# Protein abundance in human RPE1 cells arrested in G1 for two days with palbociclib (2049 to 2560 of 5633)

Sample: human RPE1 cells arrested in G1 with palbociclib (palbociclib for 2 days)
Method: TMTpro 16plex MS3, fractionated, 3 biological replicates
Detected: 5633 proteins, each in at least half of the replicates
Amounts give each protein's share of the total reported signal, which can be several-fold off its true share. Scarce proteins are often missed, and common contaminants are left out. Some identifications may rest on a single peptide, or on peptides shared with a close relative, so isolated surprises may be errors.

| rank | gene | amount (ppm) |
| --- | --- | --- |
| 2049 | IGF2BP1 | 61 |
| 2050 | TAOK1 | 61 |
| 2051 | AAMP | 61 |
| 2052 | MRPS16 | 61 |
| 2053 | FN3KRP | 61 |
| 2054 | SF1 | 61 |
| 2055 | LSS | 61 |
| 2056 | MARCHF5 | 61 |
| 2057 | SMC4 | 61 |
| 2058 | IFT25 | 61 |
| 2059 | HDGFL2 | 61 |
| 2060 | ITGA7 | 61 |
| 2061 | FAM136A | 61 |
| 2062 | RPS26 | 61 |
| 2063 | ATP5ME | 61 |
| 2064 | ACY1 | 61 |
| 2065 | HIBADH | 60 |
| 2066 | HSPA13 | 60 |
| 2067 | NUMB | 60 |
| 2068 | ZNF92 | 60 |
| 2069 | NUP62 | 60 |
| 2070 | PCYT1A | 60 |
| 2071 | ARMC9 | 60 |
| 2072 | SCRIB | 59 |
| 2073 | TUBG1 | 59 |
| 2074 | ZC3H14 | 59 |
| 2075 | CLTA | 59 |
| 2076 | NAXE | 59 |
| 2077 | USP39 | 59 |
| 2078 | CHMP1A | 59 |
| 2079 | PPP2R5D | 59 |
| 2080 | PPP5C | 59 |
| 2081 | MRPS2 | 59 |
| 2082 | CDK17 | 59 |
| 2083 | GOLGA2 | 59 |
| 2084 | BAZ1B | 59 |
| 2085 | TUBA4A | 59 |
| 2086 | XRN1 | 59 |
| 2087 | ARL2 | 59 |
| 2088 | SEC16A | 59 |
| 2089 | RBM10 | 59 |
| 2090 | WIPI2 | 58 |
| 2091 | ISG15 | 58 |
| 2092 | IKBKG | 58 |
| 2093 | RABGGTA | 58 |
| 2094 | NIP7 | 58 |
| 2095 | SFXN1 | 58 |
| 2096 | ATP6V1D | 58 |
| 2097 | RP2 | 58 |
| 2098 | RAE1 | 58 |
| 2099 | H3-7 | 58 |
| 2100 | TRAPPC8 | 58 |
| 2101 | FUS | 58 |
| 2102 | GMPPA | 58 |
| 2103 | SCAF8 | 58 |
| 2104 | RBM28 | 58 |
| 2105 | ACOX1 | 58 |
| 2106 | ACTR10 | 58 |
| 2107 | CERT1 | 58 |
| 2108 | RBP1 | 58 |
| 2109 | WASH3P | 58 |
| 2110 | SUN1 | 58 |
| 2111 | SF3A2 | 58 |
| 2112 | RAB34 | 58 |
| 2113 | DFFA | 58 |
| 2114 | UBR5 | 58 |
| 2115 | AK4 | 58 |
| 2116 | MPST | 57 |
| 2117 | DUSP3 | 57 |
| 2118 | OSTC | 57 |
| 2119 | SRGAP1 | 57 |
| 2120 | QKI | 57 |
| 2121 | MRC2 | 57 |
| 2122 | FNDC3A | 57 |
| 2123 | WDR12 | 57 |
| 2124 | DDX39A | 57 |
| 2125 | SYNC | 57 |
| 2126 | NHERF2 | 57 |
| 2127 | CISD1 | 57 |
| 2128 | STAT2 | 57 |
| 2129 | ARID1A | 57 |
| 2130 | SCO2 | 57 |
| 2131 | TIGAR | 57 |
| 2132 | UBQLN4 | 57 |
| 2133 | AACS | 57 |
| 2134 | THOC2 | 57 |
| 2135 | MRPS15 | 57 |
| 2136 | PLCG1 | 57 |
| 2137 | MRPL49 | 57 |
| 2138 | CRYZL1 | 57 |
| 2139 | PPIL3 | 57 |
| 2140 | ASAP1 | 57 |
| 2141 | FAM98B | 57 |
| 2142 | NBAS | 57 |
| 2143 | MINK1 | 56 |
| 2144 | RPL22L1 | 56 |
| 2145 | VPS25 | 56 |
| 2146 | NIPSNAP2 | 56 |
| 2147 | STAM | 56 |
| 2148 | ENOPH1 | 56 |
| 2149 | DNPEP | 56 |
| 2150 | DNAJC11 | 56 |
| 2151 | LAMA4 | 56 |
| 2152 | TSPO | 56 |
| 2153 | PLEKHA5 | 56 |
| 2154 | TMED4 | 56 |
| 2155 | COPZ1 | 56 |
| 2156 | HLA-C | 56 |
| 2157 | GRIPAP1 | 56 |
| 2158 | LOX | 56 |
| 2159 | MVK | 56 |
| 2160 | DGKA | 56 |
| 2161 | PTP4A2 | 56 |
| 2162 | ZC2HC1A | 56 |
| 2163 | MECR | 56 |
| 2164 | ASH2L | 56 |
| 2165 | RBM22 | 56 |
| 2166 | APIP | 56 |
| 2167 | RUFY1 | 55 |
| 2168 | HSPA14 | 55 |
| 2169 | ATP6V0A1 | 55 |
| 2170 | SPTLC1 | 55 |
| 2171 | PALS1 | 55 |
| 2172 | HINT2 | 55 |
| 2173 | PEA15 | 55 |
| 2174 | STK38 | 55 |
| 2175 | COMMD4 | 55 |
| 2176 | AKT2 | 55 |
| 2177 | VCAN | 55 |
| 2178 | UTP11 | 55 |
| 2179 | SYMPK | 55 |
| 2180 | PCDH20 | 55 |
| 2181 | NOSIP | 55 |
| 2182 | NAA35 | 55 |
| 2183 | ASCC2 | 55 |
| 2184 | MICU1 | 55 |
| 2185 | STIM1 | 55 |
| 2186 | KIF1B | 55 |
| 2187 | SNCA | 55 |
| 2188 | MRPL46 | 55 |
| 2189 | EIF2B3 | 55 |
| 2190 | MRPL13 | 55 |
| 2191 | MVD | 55 |
| 2192 | MICALL1 | 55 |
| 2193 | ARGLU1 | 55 |
| 2194 | BYSL | 55 |
| 2195 | EHD4 | 55 |
| 2196 | DCTN6 | 55 |
| 2197 | ZNF638 | 55 |
| 2198 | WWTR1 | 55 |
| 2199 | NKRF | 55 |
| 2200 | ARMC10 | 55 |
| 2201 | NDUFA6 | 54 |
| 2202 | MYL9 | 54 |
| 2203 | ELP2 | 54 |
| 2204 | EMC8 | 54 |
| 2205 | MYG1 | 54 |
| 2206 | CLINT1 | 54 |
| 2207 | SRSF11 | 54 |
| 2208 | SMAD4 | 54 |
| 2209 | NOB1 | 54 |
| 2210 | CDC73 | 54 |
| 2211 | TRUB1 | 54 |
| 2212 | EXOC3 | 54 |
| 2213 | MRPL9 | 54 |
| 2214 | CTTNBP2NL | 54 |
| 2215 | ASF1A | 54 |
| 2216 | GLT8D1 | 54 |
| 2217 | TRAM2 | 54 |
| 2218 | MTX2 | 54 |
| 2219 | ATP5IF1 | 54 |
| 2220 | GOLGA5 | 54 |
| 2221 | SNX27 | 54 |
| 2222 | TOR1AIP1 | 54 |
| 2223 | CCN2 | 54 |
| 2224 | UTP4 | 54 |
| 2225 | AAK1 | 54 |
| 2226 | SMNDC1 | 54 |
| 2227 | MMAB | 54 |
| 2228 | LMOD1 | 53 |
| 2229 | SLC16A1 | 53 |
| 2230 | SGPL1 | 53 |
| 2231 | ILVBL | 53 |
| 2232 | TUSC3 | 53 |
| 2233 | NECAP1 | 53 |
| 2234 | RNF20 | 53 |
| 2235 | EFEMP1 | 53 |
| 2236 | SCYL1 | 53 |
| 2237 | DDX54 | 53 |
| 2238 | RHOG | 53 |
| 2239 | HMGCL | 53 |
| 2240 | NMT1 | 53 |
| 2241 | LARP4 | 53 |
| 2242 | SPRING1 | 52 |
| 2243 | SLC38A2 | 52 |
| 2244 | NUP37 | 52 |
| 2245 | IRGQ | 52 |
| 2246 | IFI35 | 52 |
| 2247 | RRAGB | 52 |
| 2248 | TMX2 | 52 |
| 2249 | TMA7 | 52 |
| 2250 | NUDT9 | 52 |
| 2251 | SCAMP3 | 52 |
| 2252 | CAMK2G | 52 |
| 2253 | FGF2 | 52 |
| 2254 | CPOX | 52 |
| 2255 | UTP6 | 52 |
| 2256 | CRK | 52 |
| 2257 | SHTN1 | 52 |
| 2258 | SSR4 | 52 |
| 2259 | PDXK | 52 |
| 2260 | CDC5L | 52 |
| 2261 | PDE1C | 52 |
| 2262 | CDK5 | 52 |
| 2263 | ARHGEF12 | 52 |
| 2264 | UBE2V1 | 52 |
| 2265 | RBM17 | 51 |
| 2266 | EIF4A2 | 51 |
| 2267 | SNX2 | 51 |
| 2268 | RAB9A | 51 |
| 2269 | UBE2G1 | 51 |
| 2270 | WDFY1 | 51 |
| 2271 | COX5B | 51 |
| 2272 | EIF2AK4 | 51 |
| 2273 | SARM1 | 51 |
| 2274 | FTO | 51 |
| 2275 | WDR36 | 51 |
| 2276 | HIF1AN | 51 |
| 2277 | CWF19L1 | 51 |
| 2278 | LSM2 | 51 |
| 2279 | A8MVJ9 | 51 |
| 2280 | MPDZ | 51 |
| 2281 | CORO2B | 51 |
| 2282 | ALDH4A1 | 51 |
| 2283 | PHF5A | 51 |
| 2284 | CCDC9B | 51 |
| 2285 | TRIM32 | 51 |
| 2286 | TEX10 | 51 |
| 2287 | LACTB2 | 50 |
| 2288 | OCRL | 50 |
| 2289 | RNMT | 50 |
| 2290 | LARP7 | 50 |
| 2291 | DIABLO | 50 |
| 2292 | FYCO1 | 50 |
| 2293 | CHMP2B | 50 |
| 2294 | HAGH | 50 |
| 2295 | RAB4A | 50 |
| 2296 | SUN2 | 50 |
| 2297 | ARFGAP3 | 50 |
| 2298 | PDCD6 | 50 |
| 2299 | STX12 | 50 |
| 2300 | EPN1 | 50 |
| 2301 | BCAR1 | 50 |
| 2302 | MAP3K20 | 50 |
| 2303 | SORBS3 | 50 |
| 2304 | FAM114A2 | 50 |
| 2305 | WBP2 | 50 |
| 2306 | RABGAP1 | 50 |
| 2307 | PCYT2 | 50 |
| 2308 | COX6B1 | 50 |
| 2309 | DNM3 | 50 |
| 2310 | NDUFS7 | 50 |
| 2311 | CHERP | 50 |
| 2312 | RPS6KA4 | 50 |
| 2313 | KIF1C | 50 |
| 2314 | LUC7L3 | 49 |
| 2315 | C11orf54 | 49 |
| 2316 | NUMBL | 49 |
| 2317 | PYCR3 | 49 |
| 2318 | FIS1 | 49 |
| 2319 | VPS28 | 49 |
| 2320 | ARHGEF2 | 49 |
| 2321 | LARP4B | 49 |
| 2322 | ARHGAP5 | 49 |
| 2323 | PACS1 | 49 |
| 2324 | PKP2 | 49 |
| 2325 | ZNFX1 | 49 |
| 2326 | OSBPL3 | 48 |
| 2327 | MRI1 | 48 |
| 2328 | DOCK1 | 48 |
| 2329 | TMF1 | 48 |
| 2330 | ERLEC1 | 48 |
| 2331 | SRFBP1 | 48 |
| 2332 | STK10 | 48 |
| 2333 | GEMIN4 | 48 |
| 2334 | PPP6R1 | 48 |
| 2335 | RRP1 | 48 |
| 2336 | LTN1 | 48 |
| 2337 | DIS3L2 | 48 |
| 2338 | CISD2 | 48 |
| 2339 | PCM1 | 48 |
| 2340 | AASS | 47 |
| 2341 | TMBIM6 | 47 |
| 2342 | GGCT | 47 |
| 2343 | FBXL19 | 47 |
| 2344 | ARFIP1 | 47 |
| 2345 | FAS | 47 |
| 2346 | NUP160 | 47 |
| 2347 | HIBCH | 47 |
| 2348 | APP | 47 |
| 2349 | SDHC | 47 |
| 2350 | SRSF7 | 47 |
| 2351 | RGS10 | 47 |
| 2352 | GSTM2 | 47 |
| 2353 | H1-2 | 47 |
| 2354 | TANC1 | 47 |
| 2355 | APLP2 | 47 |
| 2356 | MIA2 | 47 |
| 2357 | TMEM263 | 47 |
| 2358 | GADD45GIP1 | 47 |
| 2359 | NIF3L1 | 47 |
| 2360 | DDX50 | 47 |
| 2361 | ETFDH | 47 |
| 2362 | IL6ST | 47 |
| 2363 | PKN2 | 47 |
| 2364 | RIN1 | 47 |
| 2365 | SNX12 | 47 |
| 2366 | PDS5B | 47 |
| 2367 | WDR46 | 47 |
| 2368 | ERCC6 | 47 |
| 2369 | SLC30A1 | 47 |
| 2370 | EPG5 | 47 |
| 2371 | PHLDA1 | 47 |
| 2372 | PRCP | 47 |
| 2373 | NUP85 | 47 |
| 2374 | DNAJB11 | 47 |
| 2375 | NAV1 | 46 |
| 2376 | PRKRA | 46 |
| 2377 | EVI5 | 46 |
| 2378 | ADISSP | 46 |
| 2379 | SSR3 | 46 |
| 2380 | DNTTIP2 | 46 |
| 2381 | WASF2 | 46 |
| 2382 | RPL7L1 | 46 |
| 2383 | SMARCA1 | 46 |
| 2384 | GFUS | 46 |
| 2385 | PPAN | 46 |
| 2386 | OCIAD1 | 46 |
| 2387 | NUBP1 | 46 |
| 2388 | AKT1S1 | 46 |
| 2389 | SDF4 | 46 |
| 2390 | SCAMP1 | 46 |
| 2391 | GPNMB | 46 |
| 2392 | ACAD9 | 46 |
| 2393 | EXOSC4 | 46 |
| 2394 | TAP2 | 46 |
| 2395 | ATG16L1 | 46 |
| 2396 | NUP153 | 46 |
| 2397 | TMEM33 | 46 |
| 2398 | NCOA5 | 46 |
| 2399 | BCAS2 | 46 |
| 2400 | FNTB | 46 |
| 2401 | ASL | 46 |
| 2402 | BCAR3 | 46 |
| 2403 | RRP1B | 46 |
| 2404 | MBOAT7 | 46 |
| 2405 | BROX | 46 |
| 2406 | TOR1A | 46 |
| 2407 | NOL9 | 45 |
| 2408 | COL8A1 | 45 |
| 2409 | CPSF1 | 45 |
| 2410 | NCSTN | 45 |
| 2411 | NOL11 | 45 |
| 2412 | CPSF3 | 45 |
| 2413 | MAGT1 | 45 |
| 2414 | ALG5 | 45 |
| 2415 | CLPTM1 | 45 |
| 2416 | BRCC3 | 45 |
| 2417 | ADAM10 | 45 |
| 2418 | CD47 | 45 |
| 2419 | GMPPB | 45 |
| 2420 | LDLR | 45 |
| 2421 | MRPL40 | 45 |
| 2422 | UBQLN2 | 45 |
| 2423 | COMMD3 | 45 |
| 2424 | UBXN4 | 45 |
| 2425 | SEL1L | 45 |
| 2426 | CMBL | 45 |
| 2427 | MGAT1 | 45 |
| 2428 | RAB27A | 45 |
| 2429 | TTC27 | 45 |
| 2430 | IGBP1 | 45 |
| 2431 | DNAJB12 | 45 |
| 2432 | EXOC5 | 45 |
| 2433 | TATDN1 | 45 |
| 2434 | SNX5 | 45 |
| 2435 | SLC38A10 | 44 |
| 2436 | ATF1 | 44 |
| 2437 | NDUFA4 | 44 |
| 2438 | LLGL1 | 44 |
| 2439 | OTUD4 | 44 |
| 2440 | SCAMP2 | 44 |
| 2441 | GALK1 | 44 |
| 2442 | NUDT2 | 44 |
| 2443 | MRPS35 | 44 |
| 2444 | ZNF330 | 44 |
| 2445 | TBL3 | 44 |
| 2446 | NUBP2 | 44 |
| 2447 | CEP112 | 44 |
| 2448 | SEC24A | 44 |
| 2449 | REEP3 | 44 |
| 2450 | SCYL2 | 44 |
| 2451 | NDUFA13 | 44 |
| 2452 | LSM8 | 44 |
| 2453 | RAP2B | 44 |
| 2454 | NF1 | 44 |
| 2455 | NOTCH2 | 44 |
| 2456 | GNA11 | 44 |
| 2457 | EHBP1L1 | 44 |
| 2458 | ATG5 | 44 |
| 2459 | MAP2K1 | 44 |
| 2460 | UCHL5 | 43 |
| 2461 | NCDN | 43 |
| 2462 | OGT | 43 |
| 2463 | PPCS | 43 |
| 2464 | NCBP1 | 43 |
| 2465 | PPP1R2 | 43 |
| 2466 | POLDIP3 | 43 |
| 2467 | PPP1R12C | 43 |
| 2468 | CTBP2 | 43 |
| 2469 | SETD7 | 43 |
| 2470 | UBTD1 | 43 |
| 2471 | CNOT2 | 43 |
| 2472 | GALNT10 | 43 |
| 2473 | UFC1 | 43 |
| 2474 | HOMER3 | 43 |
| 2475 | AXL | 43 |
| 2476 | GOSR1 | 43 |
| 2477 | FAF2 | 43 |
| 2478 | SRA1 | 43 |
| 2479 | ZC3H7B | 43 |
| 2480 | SOS1 | 43 |
| 2481 | NFS1 | 43 |
| 2482 | SRSF2 | 43 |
| 2483 | VPS35L | 43 |
| 2484 | SPCS3 | 43 |
| 2485 | ALG2 | 42 |
| 2486 | FAM50A | 42 |
| 2487 | IDH3G | 42 |
| 2488 | ADD3 | 42 |
| 2489 | LCMT1 | 42 |
| 2490 | NDUFB9 | 42 |
| 2491 | NT5DC1 | 42 |
| 2492 | ZNF326 | 42 |
| 2493 | CTR9 | 42 |
| 2494 | RAD23A | 42 |
| 2495 | BICD2 | 42 |
| 2496 | MKRN2 | 42 |
| 2497 | RAB3B | 42 |
| 2498 | MYL1 | 42 |
| 2499 | NEDD4 | 42 |
| 2500 | HCCS | 42 |
| 2501 | THOC3 | 42 |
| 2502 | UBE2Z | 42 |
| 2503 | MRPL1 | 42 |
| 2504 | MAPK3 | 42 |
| 2505 | FMNL3 | 42 |
| 2506 | MAPRE3 | 42 |
| 2507 | RAB8B | 42 |
| 2508 | UTS2 | 42 |
| 2509 | OVCA2 | 42 |
| 2510 | TRA2A | 42 |
| 2511 | GNE | 41 |
| 2512 | THOC7 | 41 |
| 2513 | EIF2B4 | 41 |
| 2514 | ARMC6 | 41 |
| 2515 | AGK | 41 |
| 2516 | SMAD3 | 41 |
| 2517 | CLN5 | 41 |
| 2518 | HSPA6 | 41 |
| 2519 | PDCD4 | 41 |
| 2520 | GSTT2 | 41 |
| 2521 | RBM34 | 41 |
| 2522 | BRK1 | 41 |
| 2523 | YIPF5 | 41 |
| 2524 | SMURF2 | 41 |
| 2525 | DHX16 | 41 |
| 2526 | PRKAG1 | 41 |
| 2527 | BTF3L4 | 41 |
| 2528 | SDF2L1 | 41 |
| 2529 | FKBP14 | 41 |
| 2530 | IK | 41 |
| 2531 | PGM5 | 41 |
| 2532 | HACD2 | 41 |
| 2533 | MRPS12 | 41 |
| 2534 | DECR2 | 41 |
| 2535 | MAP4K4 | 41 |
| 2536 | UTP18 | 41 |
| 2537 | PDCD5 | 41 |
| 2538 | PPFIA1 | 41 |
| 2539 | HNRNPH2 | 41 |
| 2540 | SEH1L | 41 |
| 2541 | NAV2 | 41 |
| 2542 | XPO4 | 41 |
| 2543 | NUDT15 | 41 |
| 2544 | CTSK | 41 |
| 2545 | SLC4A1AP | 41 |
| 2546 | MSH6 | 41 |
| 2547 | TARDBP | 40 |
| 2548 | SLC44A2 | 40 |
| 2549 | TAOK3 | 40 |
| 2550 | SUPV3L1 | 40 |
| 2551 | MICAL2 | 40 |
| 2552 | TOM1 | 40 |
| 2553 | L3HYPDH | 40 |
| 2554 | TRIP10 | 40 |
| 2555 | LAMB2 | 40 |
| 2556 | RFC2 | 40 |
| 2557 | SLC12A2 | 40 |
| 2558 | SURF4 | 40 |
| 2559 | SLC25A10 | 40 |
| 2560 | LPIN1 | 40 |